TBC1D9B, TBC1 domain family member 9B, Gallus gallus [E1C2K7]

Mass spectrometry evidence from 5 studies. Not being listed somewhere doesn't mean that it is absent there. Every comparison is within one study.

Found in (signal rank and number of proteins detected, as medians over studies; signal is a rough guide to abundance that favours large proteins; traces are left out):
- brain | #3000 of 6300 (1 study)
- liver | #2900 of 5300 (1 study)
- bursa of Fabricius (Gallus gallus with Reticuloendotheliosis virus) | #3600 of 5600 (1 study)
- chondrogenic micromass culture | #3900 of 5900 (1 study)

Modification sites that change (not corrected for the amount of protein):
- S447 phosphorylation (E1C2K7): cold storage at 16 °C for 1 day vs fresh, in chicken embryos (blastoderm): 1.5-fold higher (n=3)